Title: ATP-dependent protease ATPase subunit HslU (hslU) in Bordetella pertussis

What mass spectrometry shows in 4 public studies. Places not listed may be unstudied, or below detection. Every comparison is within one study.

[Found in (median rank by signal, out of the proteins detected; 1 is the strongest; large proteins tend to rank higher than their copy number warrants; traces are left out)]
- cultured cells — rank 580 of 1500 (4 studies, 410 to 800)

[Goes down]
- hfq deletion vs wild type, both in iron-replete medium [Bordetella pertussis Tohama I cultured in Steiner-Scholte medium]: 1.8x (n=4)
- JN1 rplN 5'-UTR mutant vs wild type [Bordetella pertussis Tohama I bacterial cells grown in Stainer-Scholte medium]: 1.6x (n=3)
- JN1 rplN 5'-UTR mutant vs wild type [TCA-precipitated culture supernatant of Bordetella pertussis Tohama I grown in Stainer-Scholte medium]: quantified only in Wild type (n=3)